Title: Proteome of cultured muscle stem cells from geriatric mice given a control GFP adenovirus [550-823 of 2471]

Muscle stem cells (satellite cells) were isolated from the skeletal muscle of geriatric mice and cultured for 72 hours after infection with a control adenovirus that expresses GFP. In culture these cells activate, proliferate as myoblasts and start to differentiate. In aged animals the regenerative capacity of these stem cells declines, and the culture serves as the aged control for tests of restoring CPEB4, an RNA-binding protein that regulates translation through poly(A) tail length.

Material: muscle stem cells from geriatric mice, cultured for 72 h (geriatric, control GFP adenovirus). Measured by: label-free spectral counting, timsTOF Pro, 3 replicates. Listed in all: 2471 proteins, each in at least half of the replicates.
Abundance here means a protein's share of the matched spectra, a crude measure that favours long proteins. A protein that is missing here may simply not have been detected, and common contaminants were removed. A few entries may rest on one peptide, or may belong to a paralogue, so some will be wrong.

Ube2n: 0.047%; Psmd13: 0.047%; U2af2: 0.047%; Sh3glb1: 0.047%; Capns1: 0.047%; Rrm2: 0.047%; Stoml2: 0.047%; Clint1: 0.046%; Pcbp2: 0.046%; Nrap: 0.046%; Sf1: 0.046%; Eppk1: 0.046%; Psip1: 0.046%; Cacybp: 0.046%; Dlat: 0.046%; C1qbp: 0.046%; Cdc37: 0.046%; Hspa1b/Hspa1a: 0.046%; Eif3f: 0.046%; Pafah1b1: 0.046%; Hsd17b4: 0.046%.
Glod4: 0.046%; Srp68: 0.046%; Wdr12: 0.046%; Pdlim5: 0.046%; Rps16: 0.046%; Por: 0.046%; Zyx: 0.045%; Tiprl: 0.045%; Ptpn12: 0.045%; Gnai2: 0.045%; Lonp1: 0.044%; Rps6: 0.044%; Rps15a: 0.044%; Dld: 0.044%; Taldo1: 0.044%; Rpl27: 0.044%; Eif2a: 0.044%; Niban2: 0.044%; Acadvl: 0.044%; Nt5c2: 0.044%; Nutf2: 0.044%.
Hnrnph1: 0.044%; Supt16h: 0.044%; Psmb7: 0.044%; Mif: 0.044%; Ctsd: 0.044%; Dnaja2: 0.044%; Pak1: 0.044%; Psmd5: 0.044%; Srrm2: 0.044%; Eif3j1/Eif3j2: 0.044%; Anp32e: 0.043%; Plod2: 0.043%; Rbm28: 0.043%; Got1: 0.043%; Elavl1: 0.043%; Ipo9: 0.043%; Dlst: 0.043%; Ruvbl2: 0.043%; Aldh1a1: 0.043%; Napa: 0.043%; Ddost: 0.043%.
Eloc: 0.043%; Chrna1: 0.043%; Phb2: 0.043%; Abcf2: 0.043%; Sec23b: 0.043%; Psma6: 0.043%; Rnf213: 0.042%; Ubtf: 0.042%; Psmb3: 0.042%; Mthfd2: 0.041%; Txndc5: 0.041%; Mat2a: 0.041%; Apex1: 0.041%; Eci1: 0.041%; Plaa: 0.041%; Ube2v1: 0.041%; Txnl1: 0.041%; Asns: 0.041%; Lman1: 0.041%; Gsto1: 0.041%; Bcap31: 0.041%.
FAM120A: 0.041%; Dnajc7: 0.041%; Septin7: 0.041%; Ddx3x: 0.04%; Rab1a: 0.04%; Pfdn5: 0.04%; Trim72: 0.04%; Septin11: 0.04%; Manf: 0.04%; Pgm1: 0.04%; Rad23b: 0.04%; Aimp1: 0.04%; Cops3: 0.04%; Anxa11: 0.04%; Ap1b1: 0.04%; Plin3: 0.04%; Sh3bgrl: 0.04%; Yars1: 0.04%; Paics: 0.04%; Rpl23: 0.04%; Mybph: 0.04%.
Tubb4b: 0.04%; Ptpn23: 0.04%; Eea1: 0.04%; Usp47: 0.04%; Uba2: 0.04%; Sf3a3: 0.04%; Tpd52l2: 0.04%; Got2: 0.04%; Actr2: 0.04%; Smc1a: 0.04%; Nisch: 0.04%; Capg: 0.04%; Tnnt3: 0.04%; Cyb5b: 0.039%; Ranbp2: 0.039%; Iars2: 0.039%; Prpf40a: 0.038%; Eif1: 0.038%; Cap2: 0.038%; Rps14: 0.038%; Alyref: 0.038%.
Rpl19: 0.038%; Atp6v1b2: 0.038%; Cavin4: 0.038%; Arpc3: 0.038%; Edc4: 0.038%; Hmgb2: 0.038%; Anxa7: 0.038%; Eif3g: 0.038%; Timm50: 0.037%; Srp54: 0.037%; Mtap: 0.037%; Pin1: 0.037%; Dclk1: 0.037%; Hprt1: 0.037%; Adss2: 0.037%; Nup107: 0.037%; Arhgap1: 0.037%; Me1: 0.037%; Nsdhl: 0.037%; Sf3b4: 0.037%; Gfm1: 0.037%.
Cdh2: 0.037%; Idh1: 0.037%; Ndufs1: 0.037%; Pitrm1: 0.037%; Dkc1: 0.037%; C1qtnf3: 0.037%; Tom1: 0.037%; Dync1li1: 0.037%; Eif4g2: 0.037%; Hspe1: 0.037%; Rps12: 0.035%; Rsu1: 0.035%; Bclaf1: 0.035%; Cyfip1: 0.035%; Mdh1: 0.035%; Me2: 0.035%; Rps20: 0.035%; Mogs: 0.035%; Twf1: 0.035%; Ubap2: 0.035%; Erh: 0.035%.
Rpl7a: 0.035%; Pdap1: 0.035%; H2az1/H2az2: 0.035%; Tmem43: 0.035%; Fus: 0.035%; Prkcsh: 0.035%; Sucla2: 0.035%; Sgpl1: 0.035%; Myl9: 0.035%; Srrt: 0.035%; Ybx3: 0.035%; Aimp2: 0.035%; Rbm24: 0.034%; Uba6: 0.034%; Usp7: 0.034%; Sf3a2: 0.034%; Eif6: 0.034%; Anp32a: 0.034%; Cdk1: 0.034%; Ube2k: 0.034%; Adk: 0.034%.
Aprt: 0.034%; Rpl18: 0.034%; Hnrnpdl: 0.034%; Prps2: 0.034%; Smarca5: 0.034%; Ppp1r12a: 0.034%; Get3: 0.034%; Hsd17b10: 0.034%; Nfkb2: 0.034%; Spcs2: 0.034%; Mapk1: 0.034%; Cops7a: 0.034%; Nexn: 0.034%; Znf622: 0.034%; Kpna3: 0.034%; Myo1c: 0.033%; Sec22b: 0.033%; Lrrfip1: 0.033%; Nup214: 0.033%; Rps24: 0.033%; Abcf1: 0.033%.
Rbm39: 0.033%; Aif1l: 0.033%; Mcts1: 0.033%; Ftsj3: 0.033%; Rpl11: 0.033%; Ssrp1: 0.033%; Elp1: 0.033%; Ddx3y: 0.033%; Ptpn11: 0.032%; Psme2: 0.032%; Psme1: 0.032%; Coro1c: 0.032%; Ppp1r7: 0.032%; Hp1bp3: 0.032%; Cops6: 0.032%; Prune2: 0.032%; Cul5: 0.032%; Pakap: 0.032%; Sae1: 0.032%; Prdx2: 0.032%; Lpp: 0.032%.
Cycs: 0.032%; Cope: 0.032%; Gtpbp4: 0.032%; H1-2: 0.032%; Dnph1: 0.032%; Nln: 0.032%; Rps6ka3: 0.032%; Ncapd2: 0.032%; Colgalt1: 0.032%; Hnrnpa0: 0.032%; Pdcd11: 0.032%; Naa10: 0.032%; Hars1: 0.032%; Nae1: 0.032%; Psma3: 0.032%; Oxct1: 0.032%; Ddx27: 0.032%; Lrpap1: 0.032%; Fkbp9: 0.032%; Psmd14: 0.032%; Map2k3: 0.032%.
Crk: 0.031%; Cndp2: 0.031%; Lima1: 0.031%; Tial1: 0.031%; Vbp1: 0.031%; Hdgfl2/Hdgfl3: 0.031%; Cul3: 0.031%; Dnm2: 0.031%; Macroh2a1: 0.031%; Ptgis: 0.031%; Farsa: 0.031%; Ilk: 0.031%; Ppic: 0.031%; Rpl22: 0.031%; Ap2a1: 0.031%; Eps15l1: 0.031%; Clasp1: 0.031%; Akr1a1: 0.031%; Dbnl: 0.031%; Actl6a: 0.03%; Ogt: 0.03%.
Asph: 0.03%.